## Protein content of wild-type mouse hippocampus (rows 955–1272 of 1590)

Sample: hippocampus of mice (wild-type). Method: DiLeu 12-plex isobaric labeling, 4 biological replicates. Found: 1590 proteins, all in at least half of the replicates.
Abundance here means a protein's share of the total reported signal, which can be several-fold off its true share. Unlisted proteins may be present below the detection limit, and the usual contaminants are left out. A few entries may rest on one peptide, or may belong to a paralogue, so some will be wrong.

| rank | symbol | protein id | protein | abundance (ppm) |
| --- | --- | --- | --- | --- |
| 955 | Ipo7 | Q9EPL8 | Importin-7 | 250 |
| 956 | Cox7c | P17665 | Cytochrome c oxidase subunit 7C, mitochondrial | 250 |
| 957 | Cops5 | O35864 | COP9 signalosome complex subunit 5 | 250 |
| 958 | Ndufb3 | Q9CQZ6 | NADH dehydrogenase [ubiquinone] 1 beta subcomplex subunit 3 | 250 |
| 959 | Phactr1 | Q2M3X8 | Phosphatase and actin regulator 1 | 250 |
| 960 | Ndufa11 | Q9D8B4 | NADH dehydrogenase [ubiquinone] 1 alpha subcomplex subunit 11 | 250 |
| 961 | Pde1a | Q61481 | Dual specificity calcium/calmodulin-dependent 3',5'-cyclic nucleotide phosphodiesterase 1A | 240 |
| 962 | Pgrmc1 | O55022 | Membrane-associated progesterone receptor component 1 | 240 |
| 963 | Aplp2 | Q06335 | Amyloid beta precursor like protein 2 | 240 |
| 964 | Nfu1 | Q9QZ23 | NFU1 iron-sulfur cluster scaffold homolog, mitochondrial | 240 |
| 965 | Fhl1 | P97447 | Four and a half LIM domains protein 1 | 240 |
| 966 | Psmd6 | Q99JI4 | 26S proteasome non-ATPase regulatory subunit 6 | 240 |
| 967 | Snrpg | P62309 | Small nuclear ribonucleoprotein G | 240 |
| 968 | Cul4b | A2A432 | Cullin-4B | 240 |
| 969 | Cops3 | O88543 | COP9 signalosome complex subunit 3 | 240 |
| 970 | Rps3 | P62908 | Small ribosomal subunit protein uS3 | 240 |
| 971 | Esd | Q9R0P3 | S-formylglutathione hydrolase | 240 |
| 972 | Gabarapl2 | P60521 | Gamma-aminobutyric acid receptor-associated protein-like 2 | 240 |
| 973 | Shank2 | Q80Z38 | SH3 and multiple ankyrin repeat domains protein 2 | 240 |
| 974 | Nudt3 | Q9JI46 | Diphosphoinositol polyphosphate phosphohydrolase 1 | 240 |
| 975 | Arfgap1 | Q9EPJ9 | ADP-ribosylation factor GTPase-activating protein 1 | 240 |
| 976 | Snrpd3 | P62320 | Small nuclear ribonucleoprotein Sm D3 | 240 |
| 977 | Slirp | Q9D8T7 | SRA stem-loop-interacting RNA-binding protein, mitochondrial | 240 |
| 978 | H2az2 | Q3THW5 | Histone H2A.V | 240 |
| 979 | Dnaja2 | Q9QYJ0 | DnaJ homolog subfamily A member 2 | 240 |
| 980 | Rps20 | P60867 | Small ribosomal subunit protein uS10 | 240 |
| 981 | Fn3krp | Q8K274 | Ketosamine-3-kinase | 240 |
| 982 | Arl6ip5 | Q8R5J9 | PRA1 family protein 3 | 240 |
| 983 | Gap43 | P06837 | Neuromodulin | 240 |
| 984 | Habp4 | Q9JKS5 | Intracellular hyaluronan-binding protein 4 | 240 |
| 985 | Pdk2 | Q9JK42 | [Pyruvate dehydrogenase (acetyl-transferring)] kinase isozyme 2, mitochondrial | 230 |
| 986 | Nadk2 | Q8C5H8 | NAD kinase 2, mitochondrial | 230 |
| 987 | Ndufb11 | O09111 | NADH dehydrogenase [ubiquinone] 1 beta subcomplex subunit 11, mitochondrial | 230 |
| 988 | Ensa | P60840 | Alpha-endosulfine | 230 |
| 989 | Rps16 | P14131 | Small ribosomal subunit protein uS9 | 230 |
| 990 | Cend1 | Q9JKC6 | Cell cycle exit and neuronal differentiation protein 1 | 230 |
| 991 | Atp6v0c | P63082 | V-type proton ATPase 16 kDa proteolipid subunit c | 230 |
| 992 | Tfam | P40630 | Transcription factor A, mitochondrial | 230 |
| 993 | Rpl10a | P53026 | Large ribosomal subunit protein uL1 | 230 |
| 994 | Tmem9b | Q9JJR8 | Transmembrane protein 9B | 230 |
| 995 | Csnk2a2 | O54833 | Casein kinase II subunit alpha' | 230 |
| 996 | Srgap3 | Q812A2 | SLIT-ROBO Rho GTPase-activating protein 3 | 230 |
| 997 | Ywhab | Q9CQV8 | 14-3-3 protein beta/alpha | 230 |
| 998 | Myef2 | Q8C854 | Myelin expression factor 2 | 230 |
| 999 | Tsc22d1 | P62500 | TSC22 domain family protein 1 | 230 |
| 1000 | Decr1 | Q9CQ62 | 2,4-dienoyl-CoA reductase [(3E)-enoyl-CoA-producing], mitochondrial | 230 |
| 1001 | Wdr47 | Q8CGF6 | WD repeat-containing protein 47 | 230 |
| 1002 | Lgalsl | Q8VED9 | Galectin-related protein | 230 |
| 1003 | Ptpa | P58389 | Serine/threonine-protein phosphatase 2A activator | 230 |
| 1004 | Ube2l3 | P68037 | Ubiquitin-conjugating enzyme E2 L3 | 230 |
| 1005 | Vapb | Q9QY76 | Vesicle-associated membrane protein-associated protein B | 230 |
| 1006 | Cpne1 | Q8C166 | Copine-1 | 230 |
| 1007 | Glrx | Q9QUH0 | Glutaredoxin-1 | 230 |
| 1008 | Ppa2 | Q91VM9 | Inorganic pyrophosphatase 2, mitochondrial | 230 |
| 1009 | Anxa5 | P48036 | Annexin A5 | 230 |
| 1010 | Scn2b | Q56A07 | Sodium channel regulatory subunit beta-2 | 220 |
| 1011 | Mapre2 | Q8R001 | Microtubule-associated protein RP/EB family member 2 | 220 |
| 1012 | Ddx6 | P54823 | Probable ATP-dependent RNA helicase DDX6 | 220 |
| 1013 | Trio | Q0KL02 | Triple functional domain protein | 220 |
| 1014 | Clpp | O88696 | ATP-dependent Clp protease proteolytic subunit, mitochondrial | 220 |
| 1015 | Rpl23a | P62751 | Large ribosomal subunit protein uL23 | 220 |
| 1016 | Agap3 | Q8VHH5 | Arf-GAP with GTPase, ANK repeat and PH domain-containing protein 3 | 220 |
| 1017 | Frrs1l | B1AXV0 | DOMON domain-containing protein FRRS1L | 220 |
| 1018 | Ube2m | P61082 | NEDD8-conjugating enzyme Ubc12 | 220 |
| 1019 | Cst3 | P21460 | Cystatin-C | 220 |
| 1020 | Crtc1 | Q68ED7 | CREB-regulated transcription coactivator 1 | 220 |
| 1021 | Anp32a | O35381 | Acidic leucine-rich nuclear phosphoprotein 32 family member A | 220 |
| 1022 | Csde1 | Q91W50 | Cold shock domain-containing protein E1 | 220 |
| 1023 | Rhog | P84096 | Rho-related GTP-binding protein RhoG | 220 |
| 1024 | Enah | Q03173 | Protein enabled homolog | 220 |
| 1025 | Dgkb | Q6NS52 | Diacylglycerol kinase beta | 220 |
| 1026 | Gna13 | P27601 | Guanine nucleotide-binding protein subunit alpha-13 | 210 |
| 1027 | Rap2a | Q80ZJ1 | Ras-related protein Rap-2a | 210 |
| 1028 | Dpp10 | Q6NXK7 | Inactive dipeptidyl peptidase 10 | 210 |
| 1029 | Chchd6 | Q91VN4 | MICOS complex subunit Mic25 | 210 |
| 1030 | Rheb | Q921J2 | GTP-binding protein Rheb | 210 |
| 1031 | Psmd12 | Q9D8W5 | 26S proteasome non-ATPase regulatory subunit 12 | 210 |
| 1032 | Chmp1b2 | Q9CQD4 | Charged multivesicular body protein 1B2 | 210 |
| 1033 | Aifm1 | Q9Z0X1 | Apoptosis-inducing factor 1, mitochondrial | 210 |
| 1034 | Bphl | Q8R164 | Serine hydrolase BPHL | 210 |
| 1035 | Rpl21 | O09167 | Large ribosomal subunit protein eL21 | 210 |
| 1036 | Psma7 | Q9Z2U0 | Proteasome subunit alpha type-7 | 210 |
| 1037 | Nrgn | P60761 | Neurogranin | 210 |
| 1038 | Rpn1 | Q91YQ5 | Dolichyl-diphosphooligosaccharide--protein glycosyltransferase subunit 1 | 210 |
| 1039 | Txn | P10639 | Thioredoxin | 210 |
| 1040 | Rps5 | P97461 | Small ribosomal subunit protein uS7 | 210 |
| 1041 | Rasal1 | Q9Z268 | RasGAP-activating-like protein 1 | 210 |
| 1042 | Me3 | Q8BMF3 | NADP-dependent malic enzyme, mitochondrial | 210 |
| 1043 | Camk2g | Q923T9 | Calcium/calmodulin-dependent protein kinase type II subunit gamma | 210 |
| 1044 | Gdap1l1 | Q8VE33 | Ganglioside-induced differentiation-associated protein 1-like 1 | 210 |
| 1045 | Aqp4 | P55088 | Aquaporin-4 | 210 |
| 1046 | Atcay | Q8BHE3 | Caytaxin | 210 |
| 1047 | Pclo | Q9QYX7 | Protein piccolo | 210 |
| 1048 | Ap1m1 | P35585 | AP-1 complex subunit mu-1 | 210 |
| 1049 | Rbm3 | O89086 | RNA-binding protein 3 | 200 |
| 1050 | Atp6ap1 | Q9R1Q9 | V-type proton ATPase subunit S1 | 200 |
| 1051 | Ppp2r5c | Q60996 | Serine/threonine-protein phosphatase 2A 56 kDa regulatory subunit gamma isoform | 200 |
| 1052 | Cox7a2 | P48771 | Cytochrome c oxidase subunit 7A2, mitochondrial | 200 |
| 1053 | S100b | P50114 | Protein S100-B | 200 |
| 1054 | Mff | Q6PCP5 | Mitochondrial fission factor | 200 |
| 1055 | Eif3f | Q9DCH4 | Eukaryotic translation initiation factor 3 subunit F | 200 |
| 1056 | Prrt1 | O35449 | Proline-rich transmembrane protein 1 | 200 |
| 1057 | Lin7c | O88952 | Protein lin-7 homolog C | 200 |
| 1058 | Rabl6 | Q5U3K5 | Rab-like protein 6 | 200 |
| 1059 | Kctd4 | Q9D7X1 | BTB/POZ domain-containing protein KCTD4 | 200 |
| 1060 | Stxbp5l | Q5DQR4 | Syntaxin-binding protein 5-like | 200 |
| 1061 | Hnrnpdl | Q9Z130 | Heterogeneous nuclear ribonucleoprotein D-like | 200 |
| 1062 | Cntln | A2AM05 | Centlein | 200 |
| 1063 | Kif1a | P33173 | Kinesin-like protein KIF1A | 200 |
| 1064 | Ppp3r1 | Q63810 | Calcineurin subunit B type 1 | 200 |
| 1065 | Pmpca | Q9DC61 | Mitochondrial-processing peptidase subunit alpha | 200 |
| 1066 | Cadm1 | Q8R5M8 | Cell adhesion molecule 1 | 200 |
| 1067 | mt-Nd2 | P03893 | NADH-ubiquinone oxidoreductase chain 2 | 200 |
| 1068 | Phyhipl | Q8BGT8 | Phytanoyl-CoA hydroxylase-interacting protein-like | 200 |
| 1069 | Hmgb1 | P63158 | High mobility group protein B1 | 200 |
| 1070 | Cibar2 | Q3V2J0 | CBY1-interacting BAR domain-containing protein 2 | 200 |
| 1071 | Ubqln2 | Q9QZM0 | Ubiquilin-2 | 200 |
| 1072 | Map2k4 | P47809 | Dual specificity mitogen-activated protein kinase kinase 4 | 200 |
| 1073 | Osbp | Q3B7Z2 | Oxysterol-binding protein 1 | 200 |
| 1074 | Ctnnd2 | O35927 | Catenin delta-2 | 200 |
| 1075 | Slc25a51 | Q5HZI9 | Mitochondrial nicotinamide adenine dinucleotide transporter SLC25A51 | 190 |
| 1076 | Ndufab1 | Q9CR21 | Acyl carrier protein, mitochondrial | 190 |
| 1077 | Sgta | Q8BJU0 | Small glutamine-rich tetratricopeptide repeat-containing protein alpha | 190 |
| 1078 | Mtatp6 | P00848 | ATP synthase F(0) complex subunit a | 190 |
| 1079 | Ak5 | Q920P5 | Adenylate kinase isoenzyme 5 | 190 |
| 1080 | Ndufb1 | P0DN34 | NADH dehydrogenase [ubiquinone] 1 beta subcomplex subunit 1 | 190 |
| 1081 | Tsr2 | Q8C8T8 | Pre-rRNA-processing protein TSR2 homolog | 190 |
| 1082 | Dcakd | Q8BHC4 | Dephospho-CoA kinase domain-containing protein | 190 |
| 1083 | Pip4k2a | O70172 | Phosphatidylinositol 5-phosphate 4-kinase type-2 alpha | 190 |
| 1084 | Nckipsd | Q9ESJ4 | NCK-interacting protein with SH3 domain | 190 |
| 1085 | Slc38a3 | Q9DCP2 | Sodium-coupled neutral amino acid transporter 3 | 190 |
| 1086 | Txnl1 | Q8CDN6 | Thioredoxin-like protein 1 | 190 |
| 1087 | Ap3m2 | Q8R2R9 | AP-3 complex subunit mu-2 | 190 |
| 1088 | Atp5mk | Q78IK2 | ATP synthase F(0) complex subunit k, mitochondrial | 190 |
| 1089 | Txnrd1 | Q9JMH6 | Thioredoxin reductase 1, cytoplasmic | 190 |
| 1090 | Plppr4 | Q7TME0 | Phospholipid phosphatase-related protein type 4 | 190 |
| 1091 | Septin11 | Q8C1B7 | Septin-11 | 190 |
| 1092 | Abr | Q5SSL4 | Active breakpoint cluster region-related protein | 190 |
| 1093 | Fabp3 | P11404 | Fatty acid-binding protein, heart | 190 |
| 1094 | Rragc | Q99K70 | Ras-related GTP-binding protein C | 190 |
| 1095 | Gas7 | Q60780 | Growth arrest-specific protein 7 | 190 |
| 1096 | Clint1 | Q99KN9 | Clathrin interactor 1 | 180 |
| 1097 | Atp5pf | P97450 | ATP synthase peripheral stalk subunit F6, mitochondrial | 180 |
| 1098 | Ahcyl2 | Q68FL4 | Putative adenosylhomocysteinase 3 | 180 |
| 1099 | Fam131b | Q3TY60 | Protein FAM131B | 180 |
| 1100 | Xpnpep1 | Q6P1B1 | Xaa-Pro aminopeptidase 1 | 180 |
| 1101 | Mpst | Q99J99 | 3-mercaptopyruvate sulfurtransferase | 180 |
| 1102 | Timm9 | Q9WV98 | Mitochondrial import inner membrane translocase subunit Tim9 | 180 |
| 1103 | Kpna6 | O35345 | Importin subunit alpha-7 | 180 |
| 1104 | Eif3l | Q8QZY1 | Eukaryotic translation initiation factor 3 subunit L | 180 |
| 1105 | Itpr2 | Q9Z329 | Inositol 1,4,5-trisphosphate-gated calcium channel ITPR2 | 180 |
| 1106 | Eif3i | Q9QZD9 | Eukaryotic translation initiation factor 3 subunit I | 180 |
| 1107 | Pdia4 | P08003 | Protein disulfide-isomerase A4 | 180 |
| 1108 | Alg2 | Q9DBE8 | Alpha-1,3/1,6-mannosyltransferase ALG2 | 180 |
| 1109 | Agap2 | Q3UHD9 | Arf-GAP with GTPase, ANK repeat and PH domain-containing protein 2 | 180 |
| 1110 | Lrrc59 | Q922Q8 | Leucine-rich repeat-containing protein 59 | 180 |
| 1111 | Slc6a11 | P31650 | Sodium- and chloride-dependent GABA transporter 3 | 180 |
| 1112 | Marcksl1 | P28667 | MARCKS-related protein | 180 |
| 1113 | Dynlrb1 | P62627 | Dynein light chain roadblock-type 1 | 180 |
| 1114 | Rpl26 | P61255 | Large ribosomal subunit protein uL24 | 180 |
| 1115 | Cpne4 | Q8BLR2 | Copine-4 | 180 |
| 1116 | Cox6c | Q9CPQ1 | Cytochrome c oxidase subunit 6C | 180 |
| 1117 | Uba3 | Q8C878 | NEDD8-activating enzyme E1 catalytic subunit | 180 |
| 1118 | Atp1b3 | P97370 | Sodium/potassium-transporting ATPase subunit beta-3 | 180 |
| 1119 | Letmd1 | Q924L1 | LETM1 domain-containing protein 1 | 170 |
| 1120 | Kif5b | Q61768 | Kinesin-1 heavy chain | 170 |
| 1121 | Gng4 | P50153 | Guanine nucleotide-binding protein G(I)/G(S)/G(O) subunit gamma-4 | 170 |
| 1122 | Septin9 | Q80UG5 | Septin-9 | 170 |
| 1123 | Twf1 | Q91YR1 | Twinfilin-1 | 170 |
| 1124 | Camk4 | P08414 | Calcium/calmodulin-dependent protein kinase type IV | 170 |
| 1125 | Cd82 | P40237 | CD82 antigen | 170 |
| 1126 | Enpp6 | Q8BGN3 | Glycerophosphocholine cholinephosphodiesterase ENPP6 | 170 |
| 1127 | Tmed10 | Q9D1D4 | Transmembrane emp24 domain-containing protein 10 | 170 |
| 1128 | Sik3 | Q6P4S6 | Serine/threonine-protein kinase SIK3 | 170 |
| 1129 | Wbp2 | P97765 | WW domain-binding protein 2 | 170 |
| 1130 | Ndufb10 | Q9DCS9 | NADH dehydrogenase [ubiquinone] 1 beta subcomplex subunit 10 | 170 |
| 1131 | Abhd16a | Q9Z1Q2 | Phosphatidylserine lipase ABHD16A | 170 |
| 1132 | Cspg5 | Q71M36 | Chondroitin sulfate proteoglycan 5 | 170 |
| 1133 | Rab5a | Q9CQD1 | Ras-related protein Rab-5A | 170 |
| 1134 | Ubr4 | A2AN08 | E3 ubiquitin-protein ligase UBR4 | 170 |
| 1135 | Srgap2 | Q91Z67 | SLIT-ROBO Rho GTPase-activating protein 2 | 170 |
| 1136 | Eif4g1 | Q6NZJ6 | Eukaryotic translation initiation factor 4 gamma 1 | 170 |
| 1137 | Apoo | Q9DCZ4 | MICOS complex subunit Mic26 | 170 |
| 1138 | Csnk1d | Q9DC28 | Casein kinase I isoform delta | 170 |
| 1139 | Thop1 | Q8C1A5 | Thimet oligopeptidase | 170 |
| 1140 | Mat2b | Q99LB6 | Methionine adenosyltransferase 2 subunit beta | 170 |
| 1141 | Psmc2 | P46471 | 26S proteasome regulatory subunit 7 | 170 |
| 1142 | Clasp2 | Q8BRT1 | CLIP-associating protein 2 | 170 |
| 1143 | Gspt2 | Q149F3 | Eukaryotic peptide chain release factor GTP-binding subunit ERF3B | 160 |
| 1144 | Psmc4 | P54775 | 26S proteasome regulatory subunit 6B | 160 |
| 1145 | Cirbp | P60824 | Cold-inducible RNA-binding protein | 160 |
| 1146 | Hspg2 | Q05793 | Basement membrane-specific heparan sulfate proteoglycan core protein | 160 |
| 1147 | Septin8 | Q8CHH9 | Septin-8 | 160 |
| 1148 | C2cd2l | Q80X80 | Phospholipid transfer protein C2CD2L | 160 |
| 1149 | Csrp1 | P97315 | Cysteine and glycine-rich protein 1 | 160 |
| 1150 | Sri | Q6P069 | Sorcin | 160 |
| 1151 | Elavl2 | Q60899 | ELAV-like protein 2 | 160 |
| 1152 | Hdgfl3 | Q9JMG7 | Hepatoma-derived growth factor-related protein 3 | 160 |
| 1153 | Pdk3 | Q922H2 | [Pyruvate dehydrogenase (acetyl-transferring)] kinase isozyme 3, mitochondrial | 160 |
| 1154 | Mccc1 | Q99MR8 | Methylcrotonoyl-CoA carboxylase subunit alpha, mitochondrial | 160 |
| 1155 | Ahsa1 | Q8BK64 | Activator of 90 kDa heat shock protein ATPase homolog 1 | 160 |
| 1156 | Mat2a | Q3THS6 | S-adenosylmethionine synthase isoform type-2 | 160 |
| 1157 | Grpel1 | Q99LP6 | GrpE protein homolog 1, mitochondrial | 160 |
| 1158 | Gmfb | Q9CQI3 | Glia maturation factor beta | 160 |
| 1159 | Micos13 | Q8R404 | MICOS complex subunit MIC13 | 160 |
| 1160 | Grin2b | Q01097 | Glutamate receptor ionotropic, NMDA 2B | 160 |
| 1161 | Pcyt2 | Q922E4 | Ethanolamine-phosphate cytidylyltransferase | 160 |
| 1162 | Yars1 | Q91WQ3 | Tyrosine--tRNA ligase, cytoplasmic | 160 |
| 1163 | Cnpy2 | Q9QXT0 | Protein canopy homolog 2 | 160 |
| 1164 | Plcl1 | Q3USB7 | Inactive phospholipase C-like protein 1 | 160 |
| 1165 | Llgl1 | Q80Y17 | Lethal(2) giant larvae protein homolog 1 | 160 |
| 1166 | Slc12a2 | P55012 | Solute carrier family 12 member 2 | 160 |
| 1167 | Eif4e | P63073 | Eukaryotic translation initiation factor 4E | 160 |
| 1168 | Gsk3a | Q2NL51 | Glycogen synthase kinase-3 alpha | 160 |
| 1169 | Cyfip1 | Q7TMB8 | Cytoplasmic FMR1-interacting protein 1 | 160 |
| 1170 | Prorsd1 | Q9D820 | Prolyl-tRNA synthetase associated domain-containing protein 1 | 160 |
| 1171 | Cnrip1 | Q5M8N0 | CB1 cannabinoid receptor-interacting protein 1 | 160 |
| 1172 | Impact | O55091 | Protein IMPACT | 150 |
| 1173 | Fam136a | Q9CR98 | Protein FAM136A | 150 |
| 1174 | Plpp3 | Q99JY8 | Phospholipid phosphatase 3 | 150 |
| 1175 | Kiaa1671 | Q8BRV5 | Uncharacterized protein KIAA1671 | 150 |
| 1176 | Kcnd2 | Q9Z0V2 | A-type voltage-gated potassium channel KCND2 | 150 |
| 1177 | Epha4 | Q03137 | Ephrin type-A receptor 4 | 150 |
| 1178 | Pcca | Q91ZA3 | Propionyl-CoA carboxylase alpha chain, mitochondrial | 150 |
| 1179 | Tln2 | Q71LX4 | Talin-2 | 150 |
| 1180 | Slc4a10 | Q5DTL9 | Sodium-driven chloride bicarbonate exchanger | 150 |
| 1181 | Lmnb1 | P14733 | Lamin-B1 | 150 |
| 1182 | Pkp4 | Q68FH0 | Plakophilin-4 | 150 |
| 1183 | Ndufv3 | Q8BK30 | NADH dehydrogenase [ubiquinone] flavoprotein 3, mitochondrial | 150 |
| 1184 | Sepsecs | Q6P6M7 | O-phosphoseryl-tRNA(Sec) selenium transferase | 150 |
| 1185 | Ppp2r5e | Q61151 | Serine/threonine-protein phosphatase 2A 56 kDa regulatory subunit epsilon isoform | 150 |
| 1186 | Eif3c | Q8R1B4 | Eukaryotic translation initiation factor 3 subunit C | 150 |
| 1187 | Gk | Q64516 | Glycerol kinase | 150 |
| 1188 | Ddx1 | Q91VR5 | ATP-dependent RNA helicase DDX1 | 150 |
| 1189 | Gmpr | Q9DCZ1 | GMP reductase 1 | 150 |
| 1190 | Pacsin2 | Q9WVE8 | Protein kinase C and casein kinase substrate in neurons protein 2 | 150 |
| 1191 | Ncs1 | Q8BNY6 | Neuronal calcium sensor 1 | 150 |
| 1192 | Iars2 | Q8BIJ6 | Isoleucine--tRNA ligase, mitochondrial | 150 |
| 1193 | Safb | D3YXK2 | Scaffold attachment factor B1 | 150 |
| 1194 | Tomm40 | Q9QYA2 | Mitochondrial import receptor subunit TOM40 homolog | 150 |
| 1195 | Comtd1 | Q8BIG7 | Catechol O-methyltransferase domain-containing protein 1 | 150 |
| 1196 | Ube2d2 | P62838 | Ubiquitin-conjugating enzyme E2 D2 | 150 |
| 1197 | Cadps2 | Q8BYR5 | Calcium-dependent secretion activator 2 | 150 |
| 1198 | Tmem65 | Q4VAE3 | Transmembrane protein 65 | 150 |
| 1199 | Snrpd1 | P62315 | Small nuclear ribonucleoprotein Sm D1 | 150 |
| 1200 | Elob | P62869 | Elongin-B | 150 |
| 1201 | Plpbp | Q9Z2Y8 | Pyridoxal phosphate homeostasis protein | 150 |
| 1202 | Skp1 | Q9WTX5 | S-phase kinase-associated protein 1 | 150 |
| 1203 | Asah1 | Q9WV54 | Acid ceramidase | 150 |
| 1204 | Txndc17 | Q9CQM5 | Thioredoxin domain-containing protein 17 | 140 |
| 1205 | Cyria | Q8BHZ0 | CYFIP-related Rac1 interactor A | 140 |
| 1206 | Msn | P26041 | Moesin | 140 |
| 1207 | Rpl29 | P47915 | Large ribosomal subunit protein eL29 | 140 |
| 1208 | Nutf2 | P61971 | Nuclear transport factor 2 | 140 |
| 1209 | Gphn | Q8BUV3 | Gephyrin | 140 |
| 1210 | Tmx2 | Q9D710 | Thioredoxin-related transmembrane protein 2 | 140 |
| 1211 | Arcn1 | Q5XJY5 | Coatomer subunit delta | 140 |
| 1212 | Ttc9c | Q810A3 | Tetratricopeptide repeat protein 9C | 140 |
| 1213 | Ergic1 | Q9DC16 | Endoplasmic reticulum-Golgi intermediate compartment protein 1 | 140 |
| 1214 | Gabrg2 | P22723 | Gamma-aminobutyric acid receptor subunit gamma-2 | 140 |
| 1215 | Bcap31 | Q61335 | B-cell receptor-associated protein 31 | 140 |
| 1216 | Nme2 | Q01768 | Nucleoside diphosphate kinase B | 140 |
| 1217 | Rps24 | P62849 | Small ribosomal subunit protein eS24 | 140 |
| 1218 | Timm13 | P62075 | Mitochondrial import inner membrane translocase subunit Tim13 | 140 |
| 1219 | Pccb | Q99MN9 | Propionyl-CoA carboxylase beta chain, mitochondrial | 140 |
| 1220 | Adk | P55264 | Adenosine kinase | 140 |
| 1221 | Lingo1 | Q9D1T0 | Leucine-rich repeat and immunoglobulin-like domain-containing nogo receptor-interacting protein 1 | 140 |
| 1222 | Pgp | Q8CHP8 | Glycerol-3-phosphate phosphatase | 140 |
| 1223 | Rras2 | P62071 | Ras-related protein R-Ras2 | 140 |
| 1224 | Olfm1 | O88998 | Noelin | 140 |
| 1225 | Nt5c | Q9JM14 | 5'(3')-deoxyribonucleotidase, cytosolic type | 140 |
| 1226 | Map1s | Q8C052 | Microtubule-associated protein 1S | 130 |
| 1227 | Crkl | P47941 | Crk-like protein | 130 |
| 1228 | Cyb5r1 | Q9DB73 | NADH-cytochrome b5 reductase 1 | 130 |
| 1229 | Bcs1l | Q9CZP5 | Mitochondrial chaperone BCS1 | 130 |
| 1230 | Carhsp1 | Q9CR86 | Calcium-regulated heat stable protein 1 | 130 |
| 1231 | Rpl22 | P67984 | Large ribosomal subunit protein eL22 | 130 |
| 1232 | Acot13 | Q9CQR4 | Acyl-coenzyme A thioesterase 13 | 130 |
| 1233 | Rpl13a | P19253 | Large ribosomal subunit protein uL13 | 130 |
| 1234 | G6pdx | Q00612 | Glucose-6-phosphate 1-dehydrogenase X | 130 |
| 1235 | Por | P37040 | NADPH--cytochrome P450 reductase | 130 |
| 1236 | Atp5f1e | P56382 | ATP synthase F(1) complex subunit epsilon, mitochondrial | 130 |
| 1237 | Fgf12 | P61329 | Fibroblast growth factor 12 | 130 |
| 1238 | Phrf1 | A6H619 | PHD and RING finger domain-containing protein 1 | 130 |
| 1239 | Hapln4 | Q80WM4 | Hyaluronan and proteoglycan link protein 4 | 130 |
| 1240 | Snap47 | Q8R570 | Synaptosomal-associated protein 47 | 130 |
| 1241 | Nlgn2 | Q69ZK9 | Neuroligin-2 | 130 |
| 1242 | Psmd3 | P14685 | 26S proteasome non-ATPase regulatory subunit 3 | 130 |
| 1243 | Rab3d | P35276 | Ras-related protein Rab-3D | 130 |
| 1244 | Macf1 | Q9QXZ0 | Microtubule-actin cross-linking factor 1, isoforms 1/2/3/4 | 130 |
| 1245 | Cadm2 | Q8BLQ9 | Cell adhesion molecule 2 | 130 |
| 1246 | Kgd4 | Q9CQX8 | Alpha-ketoglutarate dehydrogenase component 4 | 130 |
| 1247 | Copa | Q8CIE6 | Coatomer subunit alpha | 130 |
| 1248 | Myo1d | Q5SYD0 | Unconventional myosin-Id | 130 |
| 1249 | Tardbp | Q921F2 | TAR DNA-binding protein 43 | 130 |
| 1250 | Rps15a | P62245 | Small ribosomal subunit protein uS8 | 130 |
| 1251 | Ndufa3 | Q9CQ91 | NADH dehydrogenase [ubiquinone] 1 alpha subcomplex subunit 3 | 130 |
| 1252 | Nf1 | Q04690 | Neurofibromin | 120 |
| 1253 | Scai | Q8C8N2 | Protein SCAI | 120 |
| 1254 | Ppp1r1a | Q9ERT9 | Protein phosphatase 1 regulatory subunit 1A | 120 |
| 1255 | Psmd1 | Q3TXS7 | 26S proteasome non-ATPase regulatory subunit 1 | 120 |
| 1256 | Fxyd6 | Q9D164 | FXYD domain-containing ion transport regulator 6 | 120 |
| 1257 | Ckap5 | A2AGT5 | Cytoskeleton-associated protein 5 | 120 |
| 1258 | Gdap1 | O88741 | Ganglioside-induced differentiation-associated protein 1 | 120 |
| 1259 | Cul2 | Q9D4H8 | Cullin-2 | 120 |
| 1260 | Hars1 | Q61035 | Histidine--tRNA ligase, cytoplasmic | 120 |
| 1261 | Ablim2 | Q8BL65 | Actin-binding LIM protein 2 | 120 |
| 1262 | Pin1 | Q9QUR7 | Peptidyl-prolyl cis-trans isomerase NIMA-interacting 1 | 120 |
| 1263 | Lin7a | Q8JZS0 | Protein lin-7 homolog A | 120 |
| 1264 | Sec23a | Q01405 | Protein transport protein Sec23A | 120 |
| 1265 | Hebp1 | Q9R257 | Heme-binding protein 1 | 120 |
| 1266 | Tubb2b | Q9CWF2 | Tubulin beta-2B chain | 120 |
| 1267 | Tmx1 | Q8VBT0 | Thioredoxin-related transmembrane protein 1 | 120 |
| 1268 | Sfxn1 | Q99JR1 | Sideroflexin-1 | 120 |
| 1269 | Timm8a1 | Q9WVA2 | Mitochondrial import inner membrane translocase subunit Tim8 A | 120 |
| 1270 | Pepd | Q11136 | Xaa-Pro dipeptidase | 120 |
| 1271 | Atox1 | O08997 | Copper transport protein ATOX1 | 120 |
| 1272 | Alcam | Q61490 | CD166 antigen | 120 |